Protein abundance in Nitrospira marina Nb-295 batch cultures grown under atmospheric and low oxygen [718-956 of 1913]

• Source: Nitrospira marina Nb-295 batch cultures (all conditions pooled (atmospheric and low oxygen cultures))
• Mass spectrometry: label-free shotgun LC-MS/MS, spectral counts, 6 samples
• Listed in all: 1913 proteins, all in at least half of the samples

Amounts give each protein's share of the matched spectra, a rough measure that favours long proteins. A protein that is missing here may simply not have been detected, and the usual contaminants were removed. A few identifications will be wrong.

| Rank | Id | Description | Abundance (%) | Detected in |
| --- | --- | --- | --- | --- |
| 718 | 2597410020 | LX98DRAFT_3541 hypothetical protein | 0.038 | 6/6 |
| 719 | 2597406731 | LX98DRAFT_0252 6-pyruvoyl-tetrahydropterin synthase | 0.038 | 6/6 |
| 720 | 2597409755 | LX98DRAFT_3276 Delta-aminolevulinic acid dehydratase | 0.038 | 6/6 |
| 721 | 2597410459 | LX98DRAFT_3980 KamA family protein | 0.038 | 6/6 |
| 722 | 2597410303 | LX98DRAFT_3824 O-methyltransferase | 0.038 | 6/6 |
| 723 | 2597410743 | LX98DRAFT_4264 hypothetical protein | 0.038 | 6/6 |
| 724 | 2597408850 | LX98DRAFT_2371 D-alanine-D-alanine ligase and related ATP-grasp enzymes | 0.038 | 6/6 |
| 725 | 2597406953 | LX98DRAFT_0474 hypothetical protein | 0.037 | 6/6 |
| 726 | 2597406887 | LX98DRAFT_0408 5'-nucleotidase/2',3'-cyclic phosphodiesterase and related esterases | 0.037 | 6/6 |
| 727 | 2597407885 | LX98DRAFT_1406 Uncharacterized protein conserved in bacteria | 0.037 | 6/6 |
| 728 | 2597406926 | LX98DRAFT_0447 pyridoxine 5'-phosphate synthase (EC 2.6.99.2) | 0.037 | 6/6 |
| 729 | 2597410675 | LX98DRAFT_4196 ornithine carbamoyltransferase | 0.037 | 6/6 |
| 730 | 2597410081 | LX98DRAFT_3602 Rhodanese-related sulfurtransferase | 0.037 | 6/6 |
| 731 | 2597408460 | LX98DRAFT_1981 Bacterial type II/III secretion system short domain/Bacterial type II and III secretion system protein/Tetratricopeptide repeat/Cohesin domain | 0.037 | 6/6 |
| 732 | 2597410126 | LX98DRAFT_3647 ABC-type transport system involved in resistance to organic solvents, auxiliary component | 0.037 | 6/6 |
| 733 | 2597409598 | LX98DRAFT_3119 Outer membrane receptor proteins, mostly Fe transport | 0.037 | 6/6 |
| 734 | 2597407672 | LX98DRAFT_1193 tRNA(1-methyladenosine) methyltransferase and related methyltransferases | 0.037 | 6/6 |
| 735 | 2597406918 | LX98DRAFT_0439 SSU ribosomal protein S15P | 0.037 | 6/6 |
| 736 | 2597408702 | LX98DRAFT_2223 ABC-type uncharacterized transport system | 0.037 | 6/6 |
| 737 | 2597410513 | LX98DRAFT_4034 Aspartate/tyrosine/aromatic aminotransferase | 0.036 | 6/6 |
| 738 | 2597408153 | LX98DRAFT_1674 hypothetical protein | 0.036 | 6/6 |
| 739 | 2597407179 | LX98DRAFT_0700 Ethylbenzene dehydrogenase | 0.036 | 6/6 |
| 740 | 2597408249 | LX98DRAFT_1770 PAS domain S-box | 0.036 | 6/6 |
| 741 | 2597407392 | LX98DRAFT_0913 Glycosyltransferase | 0.036 | 6/6 |
| 742 | 2597409849 | LX98DRAFT_3370 hypothetical protein | 0.036 | 6/6 |
| 743 | 2597410006 | LX98DRAFT_3527 phosphate:acyl-[acyl carrier protein] acyltransferase | 0.036 | 6/6 |
| 744 | 2597408376 | LX98DRAFT_1897 6,7-dimethyl-8-ribityllumazine synthase (EC 2.5.1.78) | 0.036 | 6/6 |
| 745 | 2597408098 | LX98DRAFT_1619 Uncharacterized conserved protein | 0.036 | 6/6 |
| 746 | 2597408189 | LX98DRAFT_1710 Small-conductance mechanosensitive channel | 0.036 | 6/6 |
| 747 | 2597409726 | LX98DRAFT_3247 hypothetical protein | 0.036 | 6/6 |
| 748 | 2597410753 | LX98DRAFT_4274 SSU ribosomal protein S21P | 0.036 | 6/6 |
| 749 | 2597409562 | LX98DRAFT_3083 hypothetical protein | 0.036 | 6/6 |
| 750 | 2597410161 | LX98DRAFT_3682 DNA polymerase III, delta subunit (EC 2.7.7.7) | 0.036 | 6/6 |
| 751 | 2597407404 | LX98DRAFT_0925 Type II secretory pathway, component ExeA (predicted ATPase) | 0.036 | 6/6 |
| 752 | 2597410317 | LX98DRAFT_3838 hypothetical protein | 0.036 | 6/6 |
| 753 | 2597409060 | LX98DRAFT_2581 Archaeal fructose-1,6-bisphosphatase and related enzymes of inositol monophosphatase family | 0.036 | 6/6 |
| 754 | 2597406618 | LX98DRAFT_0139 Response regulator receiver domain | 0.036 | 6/6 |
| 755 | 2597407519 | LX98DRAFT_1040 Uncharacterized conserved protein | 0.036 | 6/6 |
| 756 | 2597406494 | LX98DRAFT_0015 2OG-Fe(II) oxygenase superfamily | 0.036 | 6/6 |
| 757 | 2597406943 | LX98DRAFT_0464 Methyltransferase domain | 0.035 | 6/6 |
| 758 | 2597408340 | LX98DRAFT_1861 aspartate carbamoyltransferase (EC 2.1.3.2) | 0.035 | 6/6 |
| 759 | 2597409636 | LX98DRAFT_3157 PAS domain S-box | 0.035 | 6/6 |
| 760 | 2597410113 | LX98DRAFT_3634 hypothetical protein | 0.035 | 6/6 |
| 761 | 2597406828 | LX98DRAFT_0349 6-phosphogluconolactonase | 0.035 | 6/6 |
| 762 | 2597408685 | LX98DRAFT_2206 Glutamate dehydrogenase/leucine dehydrogenase | 0.035 | 6/6 |
| 763 | 2597409064 | LX98DRAFT_2585 phosphate uptake regulator, PhoU | 0.035 | 6/6 |
| 764 | 2597410383 | LX98DRAFT_3904 Excinuclease ABC subunit A | 0.035 | 6/6 |
| 765 | 2597408310 | LX98DRAFT_1831 Peptidase family M48 | 0.035 | 6/6 |
| 766 | 2597407206 | LX98DRAFT_0727 Uncharacterized protein conserved in bacteria with an aminopeptidase-like domain | 0.035 | 6/6 |
| 767 | 2597409185 | LX98DRAFT_2706 Signal transduction histidine kinase | 0.035 | 6/6 |
| 768 | 2597407108 | LX98DRAFT_0629 hypothetical protein | 0.035 | 6/6 |
| 769 | 2597409942 | LX98DRAFT_3463 LSU ribosomal protein L24P | 0.035 | 6/6 |
| 770 | 2597410512 | LX98DRAFT_4033 Zn-dependent carboxypeptidase | 0.035 | 6/6 |
| 771 | 2597409190 | LX98DRAFT_2711 hypothetical protein | 0.035 | 6/6 |
| 772 | 2597409163 | LX98DRAFT_2684 Peptidyl-prolyl cis-trans isomerase (rotamase) - cyclophilin family | 0.035 | 6/6 |
| 773 | 2597408500 | LX98DRAFT_2021 BON domain | 0.035 | 6/6 |
| 774 | 2597408358 | LX98DRAFT_1879 Trypsin-like serine proteases, typically periplasmic, contain C-terminal PDZ domain | 0.035 | 6/6 |
| 775 | 2597409978 | LX98DRAFT_3499 Proto-chlorophyllide reductase 57 kD subunit | 0.035 | 6/6 |
| 776 | 2597407993 | LX98DRAFT_1514 hypothetical protein | 0.035 | 6/6 |
| 777 | 2597410476 | LX98DRAFT_3997 Uncharacterized conserved protein | 0.035 | 6/6 |
| 778 | 2597410291 | LX98DRAFT_3812 NADH dehydrogenase subunit C (EC 1.6.5.3) | 0.035 | 6/6 |
| 779 | 2597406632 | LX98DRAFT_0153 cysteinyl-tRNA synthetase (EC 6.1.1.16) | 0.035 | 6/6 |
| 780 | 2597408294 | LX98DRAFT_1815 GTP-binding protein Era | 0.034 | 6/6 |
| 781 | 2597409954 | LX98DRAFT_3475 SSU ribosomal protein S10P | 0.034 | 6/6 |
| 782 | 2597409157 | LX98DRAFT_2678 Multicopper oxidase | 0.034 | 6/6 |
| 783 | 2597410531 | LX98DRAFT_4052 membrane protein insertase, YidC/Oxa1 family, N-terminal domain | 0.034 | 6/6 |
| 784 | 2597407992 | LX98DRAFT_1513 Zn-dependent alcohol dehydrogenases | 0.034 | 6/6 |
| 785 | 2597409437 | LX98DRAFT_2958 Signal transduction histidine kinase | 0.034 | 6/6 |
| 786 | 2597410280 | LX98DRAFT_3801 Methyltransferase domain | 0.034 | 6/6 |
| 787 | 2597409550 | LX98DRAFT_3071 NHL repeat/SMP-30/Gluconolaconase/LRE-like region | 0.034 | 6/6 |
| 788 | 2597410283 | LX98DRAFT_3804 proton-translocating NADH-quinone oxidoreductase, chain M | 0.034 | 6/6 |
| 789 | 2597406607 | LX98DRAFT_0128 Repeat domain in Vibrio, Colwellia, Bradyrhizobium and Shewanella | 0.034 | 6/6 |
| 790 | 2597408691 | LX98DRAFT_2212 Fructose-1,6-bisphosphatase | 0.034 | 6/6 |
| 791 | 2597408343 | LX98DRAFT_1864 carbamoyl-phosphate synthase small subunit | 0.034 | 6/6 |
| 792 | 2597409140 | LX98DRAFT_2661 phosphoenolpyruvate mutase (EC 5.4.2.9) | 0.034 | 6/6 |
| 793 | 2597406491 | LX98DRAFT_0012 glycine cleavage system T protein | 0.034 | 6/6 |
| 794 | 2597410740 | LX98DRAFT_4261 FOG: HEAT repeat | 0.034 | 6/6 |
| 795 | 2597409608 | LX98DRAFT_3129 BNR repeat-like domain | 0.034 | 6/6 |
| 796 | 2597410300 | LX98DRAFT_3821 Phosphodiesterase/alkaline phosphatase D | 0.034 | 6/6 |
| 797 | 2597408204 | LX98DRAFT_1725 hypothetical protein | 0.034 | 6/6 |
| 798 | 2597409585 | LX98DRAFT_3106 NADH dehydrogenase subunit E (EC 1.6.5.3) | 0.033 | 6/6 |
| 799 | 2597409731 | LX98DRAFT_3252 pyruvate kinase | 0.033 | 6/6 |
| 800 | 2597406621 | LX98DRAFT_0142 phosphoserine phosphatase (EC 3.1.3.3) | 0.033 | 6/6 |
| 801 | 2597407138 | LX98DRAFT_0659 Uncharacterized conserved protein | 0.033 | 6/6 |
| 802 | 2597408362 | LX98DRAFT_1883 O-methyltransferase | 0.033 | 6/6 |
| 803 | 2597410603 | LX98DRAFT_4124 SH3 domain protein | 0.033 | 6/6 |
| 804 | 2597410082 | LX98DRAFT_3603 Nucleoside-diphosphate-sugar epimerases | 0.033 | 6/6 |
| 805 | 2597406784 | LX98DRAFT_0305 Trypsin-like serine proteases, typically periplasmic, contain C-terminal PDZ domain | 0.033 | 6/6 |
| 806 | 2597406691 | LX98DRAFT_0212 hypothetical protein | 0.033 | 6/6 |
| 807 | 2597407145 | LX98DRAFT_0666 O-methyltransferase | 0.033 | 6/6 |
| 808 | 2597407140 | LX98DRAFT_0661 Carboxypeptidase regulatory-like domain | 0.033 | 6/6 |
| 809 | 2597406947 | LX98DRAFT_0468 WD40-like Beta Propeller Repeat | 0.033 | 6/6 |
| 810 | 2597409749 | LX98DRAFT_3270 phosphoglucosamine mutase (EC 5.4.2.10) | 0.033 | 6/6 |
| 811 | 2597408669 | LX98DRAFT_2190 Protein of unknown function (DUF2934) | 0.033 | 6/6 |
| 812 | 2597409722 | LX98DRAFT_3243 hypothetical protein | 0.033 | 6/6 |
| 813 | 2597406591 | LX98DRAFT_0112 Uncharacterized conserved protein | 0.033 | 6/6 |
| 814 | 2597407429 | LX98DRAFT_0950 Saccharopine dehydrogenase and related proteins | 0.033 | 6/6 |
| 815 | 2597410502 | LX98DRAFT_4023 rfaE bifunctional protein, domain II | 0.033 | 6/6 |
| 816 | 2597407515 | LX98DRAFT_1036 glutamate N-acetyltransferase (EC 2.3.1.35) | 0.033 | 6/6 |
| 817 | 2597408140 | LX98DRAFT_1661 tyrosyl-tRNA synthetase (EC 6.1.1.1) | 0.033 | 6/6 |
| 818 | 2597410272 | LX98DRAFT_3793 TPR repeat | 0.033 | 6/6 |
| 819 | 2597407761 | LX98DRAFT_1282 3-dehydroquinate dehydratase (EC 4.2.1.10) | 0.032 | 6/6 |
| 820 | 2597406739 | LX98DRAFT_0260 Protein of unknown function (DUF989) | 0.032 | 6/6 |
| 821 | 2597407353 | LX98DRAFT_0874 3-hydroxyisobutyrate dehydrogenase and related beta-hydroxyacid dehydrogenases | 0.032 | 6/6 |
| 822 | 2597407284 |  | 0.032 | 6/6 |
| 823 | 2597407548 | LX98DRAFT_1069 EcsC protein family | 0.032 | 6/6 |
| 824 | 2597408993 | LX98DRAFT_2514 hypothetical protein | 0.032 | 6/6 |
| 825 | 2597406923 | LX98DRAFT_0444 DNA mismatch repair protein MutS | 0.032 | 6/6 |
| 826 | 2597407211 | LX98DRAFT_0732 hypothetical protein | 0.032 | 6/6 |
| 827 | 2597409110 | LX98DRAFT_2631 Protein of unknown function (DUF4197) | 0.032 | 6/6 |
| 828 | 2597409513 | LX98DRAFT_3034 Methyltransferase domain | 0.032 | 6/6 |
| 829 | 2597407538 | LX98DRAFT_1059 hypothetical protein | 0.032 | 6/6 |
| 830 | 2597408560 | LX98DRAFT_2081 Fe-S oxidoreductase | 0.032 | 6/6 |
| 831 | 2597409820 | LX98DRAFT_3341 HEAT repeats | 0.032 | 6/6 |
| 832 | 2597406665 | LX98DRAFT_0186 pheromone shutdown-related protein TraB | 0.032 | 6/6 |
| 833 | 2597408290 | LX98DRAFT_1811 YtxH-like protein | 0.032 | 6/6 |
| 834 | 2597410424 | LX98DRAFT_3945 DNA-binding protein, YbaB/EbfC family | 0.032 | 6/6 |
| 835 | 2597408320 | LX98DRAFT_1841 Domain of unknown function (DUF4301) | 0.032 | 6/6 |
| 836 | 2597409911 | LX98DRAFT_3432 NAD+ synthetase | 0.032 | 6/6 |
| 837 | 2597408911 | LX98DRAFT_2432 two component transcriptional regulator, LuxR family | 0.032 | 6/6 |
| 838 | 2597408982 | LX98DRAFT_2503 Predicted integral membrane protein | 0.032 | 6/6 |
| 839 | 2597409796 | LX98DRAFT_3317 ribosomal protein L27 | 0.031 | 6/6 |
| 840 | 2597408011 | LX98DRAFT_1532 hypothetical protein | 0.031 | 6/6 |
| 841 | 2597409618 | LX98DRAFT_3139 Cytochrome C oxidase, cbb3-type, subunit III | 0.031 | 6/6 |
| 842 | 2597410247 | LX98DRAFT_3768 Universal stress protein UspA and related nucleotide-binding proteins | 0.031 | 6/6 |
| 843 | 2597408501 | LX98DRAFT_2022 hypothetical protein | 0.031 | 6/6 |
| 844 | 2597410727 | LX98DRAFT_4248 Uncharacterized iron-regulated protein | 0.031 | 6/6 |
| 845 | 2597410233 | LX98DRAFT_3754 Response regulator containing CheY-like receiver, AAA-type ATPase, and DNA-binding domains | 0.031 | 6/6 |
| 846 | 2597407299 | LX98DRAFT_0820 hydrosulfide channel, FNT family | 0.031 | 6/6 |
| 847 | 2597406792 | LX98DRAFT_0313 Outer membrane protein | 0.031 | 6/6 |
| 848 | 2597409611 | LX98DRAFT_3132 Outer membrane receptor for Fe3+-dicitrate | 0.031 | 6/6 |
| 849 | 2597408289 | LX98DRAFT_1810 Uncharacterized protein containing a divergent version of the methyl-accepting chemotaxis-like domain | 0.031 | 6/6 |
| 850 | 2597409758 | LX98DRAFT_3279 hydroxymethylbilane synthase (EC 2.5.1.61) | 0.031 | 6/6 |
| 851 | 2597407079 | LX98DRAFT_0600 4Fe-4S dicluster domain | 0.031 | 6/6 |
| 852 | 2597409581 | LX98DRAFT_3102 NADH dehydrogenase subunit I (EC 1.6.5.3) | 0.031 | 6/6 |
| 853 | 2597406988 | LX98DRAFT_0509 Protein of unknown function VcgC/VcgE (DUF2780) | 0.031 | 6/6 |
| 854 | 2597406489 | LX98DRAFT_0010 Uncharacterized protein conserved in bacteria | 0.03 | 6/6 |
| 855 | 2597409337 | LX98DRAFT_2858 5-(carboxyamino)imidazole ribonucleotide mutase | 0.03 | 6/6 |
| 856 | 2597408912 | LX98DRAFT_2433 Superoxide dismutase | 0.03 | 6/6 |
| 857 | 2597410365 | LX98DRAFT_3886 Cytochrome C oxidase, cbb3-type, subunit III/Cytochrome c | 0.03 | 6/6 |
| 858 | 2597407303 | LX98DRAFT_0824 Pyruvate/2-oxoglutarate dehydrogenase complex, dihydrolipoamide dehydrogenase (E3) component, and related enzymes | 0.03 | 6/6 |
| 859 | 2597408080 | LX98DRAFT_1601 Uncharacterized protein conserved in bacteria | 0.03 | 6/6 |
| 860 | 2597410370 | LX98DRAFT_3891 K+ transport systems, NAD-binding component | 0.03 | 6/6 |
| 861 | 2597410275 | LX98DRAFT_3796 Molecular chaperone (small heat shock protein) | 0.03 | 6/6 |
| 862 | 2597409677 | LX98DRAFT_3198 Predicted pyridoxal phosphate-dependent enzyme apparently involved in regulation of cell wall biogenesis | 0.03 | 6/6 |
| 863 | 2597406552 | LX98DRAFT_0073 Sugar kinases, ribokinase family | 0.03 | 6/6 |
| 864 | 2597406483 | LX98DRAFT_0004 hypothetical protein | 0.03 | 6/6 |
| 865 | 2597407114 | LX98DRAFT_0635 hypothetical protein | 0.03 | 6/6 |
| 866 | 2597407096 | LX98DRAFT_0617 Glycosyltransferase | 0.03 | 6/6 |
| 867 | 2597406612 | LX98DRAFT_0133 DNA-binding regulatory protein, YebC/PmpR family | 0.03 | 6/6 |
| 868 | 2597410473 | LX98DRAFT_3994 Uncharacterized homolog of PSP1 | 0.03 | 6/6 |
| 869 | 2597406839 | LX98DRAFT_0360 Zn-dependent alcohol dehydrogenases | 0.03 | 6/6 |
| 870 | 2597409976 | LX98DRAFT_3497 TPR repeat | 0.03 | 6/6 |
| 871 | 2597408053 | LX98DRAFT_1574 hypothetical protein | 0.03 | 6/6 |
| 872 | 2597410591 | LX98DRAFT_4112 Uncharacterized conserved protein | 0.03 | 6/6 |
| 873 | 2597409327 | LX98DRAFT_2848 Alpha amylase, catalytic domain | 0.03 | 6/6 |
| 874 | 2597407331 | LX98DRAFT_0852 Mannosyl oligosaccharide glucosidase | 0.03 | 6/6 |
| 875 | 2597406620 |  | 0.03 | 6/6 |
| 876 | 2597408983 | LX98DRAFT_2504 Threonine dehydrogenase and related Zn-dependent dehydrogenases | 0.029 | 6/6 |
| 877 | 2597408138 | LX98DRAFT_1659 dihydrolipoamide dehydrogenase | 0.029 | 6/6 |
| 878 | 2597407929 | LX98DRAFT_1450 Domain of unknown function (DUF4410) | 0.029 | 6/6 |
| 879 | 2597406917 | LX98DRAFT_0438 tRNA pseudouridine(55) synthase | 0.029 | 6/6 |
| 880 | 2597408365 | LX98DRAFT_1886 Metallo-beta-lactamase superfamily | 0.029 | 6/6 |
| 881 | 2597409388 | LX98DRAFT_2909 Universal stress protein UspA and related nucleotide-binding proteins | 0.029 | 6/6 |
| 882 | 2597410109 | LX98DRAFT_3630 Ethylbenzene dehydrogenase | 0.029 | 6/6 |
| 883 | 2597408966 |  | 0.029 | 6/6 |
| 884 | 2597409250 | LX98DRAFT_2771 Domain of unknown function (DUF3597) | 0.029 | 6/6 |
| 885 | 2597410598 | LX98DRAFT_4119 hypothetical protein | 0.029 | 6/6 |
| 886 | 2597407411 | LX98DRAFT_0932 PAS domain S-box | 0.029 | 6/6 |
| 887 | 2597408844 | LX98DRAFT_2365 molybdopterin synthase subunit MoaE (EC 2.8.1.12) | 0.029 | 6/6 |
| 888 | 2597410063 | LX98DRAFT_3584 YfiH family protein | 0.029 | 6/6 |
| 889 | 2597409879 | LX98DRAFT_3400 Formate-tetrahydrofolate ligase (EC 6.3.4.3) | 0.029 | 6/6 |
| 890 | 2597409340 | LX98DRAFT_2861 Universal stress protein UspA and related nucleotide-binding proteins | 0.029 | 6/6 |
| 891 | 2597409672 | LX98DRAFT_3193 Predicted sugar nucleotidyltransferases | 0.029 | 6/6 |
| 892 | 2597409872 | LX98DRAFT_3393 twin arginine-targeting protein translocase, TatA/E family | 0.029 | 6/6 |
| 893 | 2597407568 | LX98DRAFT_1089 Proprotein convertase P-domain/Subtilase family | 0.029 | 6/6 |
| 894 | 2597410430 | LX98DRAFT_3951 Nitroreductase | 0.028 | 6/6 |
| 895 | 2597410517 | LX98DRAFT_4038 TIGR04255 family protein | 0.028 | 6/6 |
| 896 | 2597407081 | LX98DRAFT_0602 SnoaL-like domain | 0.028 | 6/6 |
| 897 | 2597407692 | LX98DRAFT_1213 Cytochrome c peroxidase | 0.028 | 6/6 |
| 898 | 2597409997 | LX98DRAFT_3518 hypothetical protein | 0.028 | 6/6 |
| 899 | 2597408005 | LX98DRAFT_1526 Superfamily II DNA and RNA helicases | 0.028 | 6/6 |
| 900 | 2597408352 | LX98DRAFT_1873 rfaE bifunctional protein, domain I | 0.028 | 6/6 |
| 901 | 2597409008 | LX98DRAFT_2529 PRC-barrel domain | 0.028 | 6/6 |
| 902 | 2597406886 | LX98DRAFT_0407 Uncharacterized conserved protein | 0.028 | 6/6 |
| 903 | 2597406910 | LX98DRAFT_0431 SWIM zinc finger | 0.028 | 6/6 |
| 904 | 2597407645 | LX98DRAFT_1166 glutaminyl-tRNA synthetase (EC 6.1.1.18) | 0.028 | 6/6 |
| 905 | 2597410340 | LX98DRAFT_3861 BON domain | 0.028 | 6/6 |
| 906 | 2597410669 | LX98DRAFT_4190 dihydrodipicolinate reductase (EC 1.3.1.26) | 0.028 | 6/6 |
| 907 | 2597407417 | LX98DRAFT_0938 PAS domain S-box | 0.028 | 6/6 |
| 908 | 2597406713 | LX98DRAFT_0234 hypothetical protein | 0.028 | 6/6 |
| 909 | 2597406684 | LX98DRAFT_0205 tRNA:m(5)U-54 methyltransferase | 0.028 | 6/6 |
| 910 | 2597408228 | LX98DRAFT_1749 Protein of unknown function (DUF4007) | 0.028 | 6/6 |
| 911 | 2597407219 | LX98DRAFT_0740 Glycosyltransferase | 0.027 | 6/6 |
| 912 | 2597408670 | LX98DRAFT_2191 YtxH-like protein | 0.027 | 6/6 |
| 913 | 2597407423 | LX98DRAFT_0944 Mannose-6-phosphate isomerase | 0.027 | 6/6 |
| 914 | 2597408003 | LX98DRAFT_1524 glucose-1-phosphate adenylyltransferase | 0.027 | 6/6 |
| 915 | 2597409994 | LX98DRAFT_3515 ketopantoate hydroxymethyltransferase (EC 2.1.2.11) | 0.027 | 6/6 |
| 916 | 2597410555 | LX98DRAFT_4076 MoxR-like ATPases | 0.027 | 6/6 |
| 917 | 2597408450 | LX98DRAFT_1971 putative regulatory protein, FmdB family | 0.027 | 6/6 |
| 918 | 2597407955 | LX98DRAFT_1476 Long-chain fatty acid transport protein | 0.027 | 6/6 |
| 919 | 2597408253 | LX98DRAFT_1774 2-polyprenyl-6-methoxyphenol hydroxylase and related FAD-dependent oxidoreductases | 0.027 | 6/6 |
| 920 | 2597410000 | LX98DRAFT_3521 3-oxoacyl-[acyl-carrier-protein] synthase II (EC 2.3.1.41) | 0.027 | 6/6 |
| 921 | 2597409488 | LX98DRAFT_3009 Malic enzyme | 0.027 | 6/6 |
| 922 | 2597408368 | LX98DRAFT_1889 amidophosphoribosyltransferase (EC 2.4.2.14) | 0.027 | 6/6 |
| 923 | 2597409460 | LX98DRAFT_2981 Signal transduction histidine kinase | 0.027 | 6/6 |
| 924 | 2597407194 | LX98DRAFT_0715 Predicted phosphohydrolases | 0.027 | 6/6 |
| 925 | 2597408700 | LX98DRAFT_2221 ABC-type multidrug transport system, ATPase component | 0.027 | 6/6 |
| 926 | 2597409533 | LX98DRAFT_3054 hypothetical protein | 0.027 | 6/6 |
| 927 | 2597410071 | LX98DRAFT_3592 UDP-N-acetylglucosamine-N-acetylmuramylpentapeptide N-acetylglucosamine transferase | 0.027 | 6/6 |
| 928 | 2597410090 | LX98DRAFT_3611 hypothetical protein | 0.027 | 6/6 |
| 929 | 2597408683 | LX98DRAFT_2204 N-acetylmuramoyl-L-alanine amidase | 0.027 | 6/6 |
| 930 | 2597409133 | LX98DRAFT_2654 Uncharacterized protein conserved in bacteria | 0.027 | 6/6 |
| 931 | 2597410635 | LX98DRAFT_4156 PAS domain S-box | 0.027 | 6/6 |
| 932 | 2597408842 | LX98DRAFT_2363 acetyl-CoA carboxylase carboxyltransferase subunit alpha | 0.027 | 6/6 |
| 933 | 2597407763 | LX98DRAFT_1284 acetyl-CoA carboxylase, biotin carboxyl carrier protein | 0.026 | 6/6 |
| 934 | 2597410433 | LX98DRAFT_3954 PAS domain S-box | 0.026 | 6/6 |
| 935 | 2597408465 | LX98DRAFT_1986 Type II secretory pathway, ATPase PulE/Tfp pilus assembly pathway, ATPase PilB | 0.026 | 6/6 |
| 936 | 2597407226 | LX98DRAFT_0747 Right handed beta helix region | 0.026 | 6/6 |
| 937 | 2597407377 | LX98DRAFT_0898 SnoaL-like domain | 0.026 | 6/6 |
| 938 | 2597409973 | LX98DRAFT_3494 (p)ppGpp synthetase, RelA/SpoT family | 0.026 | 6/6 |
| 939 | 2597408554 | LX98DRAFT_2075 Ferredoxin | 0.026 | 6/6 |
| 940 | 2597407097 | LX98DRAFT_0618 Glycosyl transferase family 2 | 0.026 | 6/6 |
| 941 | 2597410241 | LX98DRAFT_3762 Protein of unknown function (DUF3365) | 0.026 | 6/6 |
| 942 | 2597409612 | LX98DRAFT_3133 hypothetical protein | 0.026 | 6/6 |
| 943 | 2597408729 | LX98DRAFT_2250 Uncharacterized protein conserved in bacteria | 0.026 | 6/6 |
| 944 | 2597408962 | LX98DRAFT_2483 Uncharacterized conserved protein | 0.026 | 6/6 |
| 945 | 2597409850 | LX98DRAFT_3371 imidazole glycerol phosphate synthase subunit hisH (EC 2.4.2.-) | 0.026 | 6/6 |
| 946 | 2597406725 | LX98DRAFT_0246 Co-chaperone protein HscB | 0.026 | 6/6 |
| 947 | 2597409703 | LX98DRAFT_3224 F5/8 type C domain | 0.026 | 6/6 |
| 948 | 2597407987 | LX98DRAFT_1508 Predicted oxidoreductases (related to aryl-alcohol dehydrogenases) | 0.026 | 6/6 |
| 949 | 2597409398 | LX98DRAFT_2919 polyphosphate:nucleotide phosphotransferase, PPK2 family | 0.026 | 3/6 |
| 950 | 2597410131 | LX98DRAFT_3652 squalene-hopene cyclase | 0.026 | 6/6 |
| 951 | 2597408555 | LX98DRAFT_2076 molybdenum cofactor synthesis domain | 0.026 | 6/6 |
| 952 | 2597409792 | LX98DRAFT_3313 triosephosphate isomerase (EC 5.3.1.1) | 0.026 | 6/6 |
| 953 | 2597408994 | LX98DRAFT_2515 hypothetical protein | 0.026 | 6/6 |
| 954 | 2597409856 | LX98DRAFT_3377 bacterial peptide chain release factor 1 (bRF-1) | 0.025 | 6/6 |
| 955 | 2597408665 | LX98DRAFT_2186 Mg2+ transporter (mgtE) | 0.025 | 6/6 |
| 956 | 2597410705 | LX98DRAFT_4226 hypothetical protein | 0.025 | 6/6 |